**PA3859 (Carboxylesterase) in Pseudomonas aeruginosa**

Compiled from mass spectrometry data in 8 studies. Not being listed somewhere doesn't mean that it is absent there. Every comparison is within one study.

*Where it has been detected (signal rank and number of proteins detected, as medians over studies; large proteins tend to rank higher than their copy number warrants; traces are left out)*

* cultured cells; no. 1200 of 2800 (8 studies, middle half 1100 to 1300)
* intracellular in epithelial cells (Pseudomonas aeruginosa with Homo sapiens); no. 2000 of 4200 (1 study)

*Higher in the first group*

* oxaborole-resistant mutant 5 vs wild type — Pseudomonas aeruginosa cultured in LB medium to early stationary phase — 1.6× (n=4)
* oxaborole-resistant mutant 7 vs wild type — Pseudomonas aeruginosa cultured in LB medium to early stationary phase — 1.7× (n=4)
* oxaborole-resistant mutant 10 vs wild type — Pseudomonas aeruginosa cultured in LB medium to early stationary phase — 2.2× (n=4)
* oxaborole-resistant mutant 11 vs wild type — Pseudomonas aeruginosa cultured in LB medium to early stationary phase — 1.6× (n=4)

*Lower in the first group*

* piperacillin (4 h) vs untreated 4 h control — Pseudomonas aeruginosa clinical isolate LESB58 grown in cation-adjusted Mueller-Hinton broth — 2.2× (n=4)

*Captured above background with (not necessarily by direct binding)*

* 20 µM D3 probe enrichment vs DMSO — streptavidin enrichments of D3 probe-labelled proteins from Pseudomonas aeruginosa PAO1 cells — 7.9× (n=4)
* 50 µM D3 probe enrichment vs DMSO — streptavidin enrichments of D3 probe-labelled proteins from Pseudomonas aeruginosa PAO1 cells — 15× (n=4)
* 100 µM D3 probe enrichment vs DMSO — streptavidin enrichments of D3 probe-labelled proteins from Pseudomonas aeruginosa PAO1 cells — 18× (n=4)
* 10 µM D3 probe enrichment vs DMSO — streptavidin enrichments of D3 probe-labelled proteins from Pseudomonas aeruginosa PAO1 cells — 5.4× (n=4)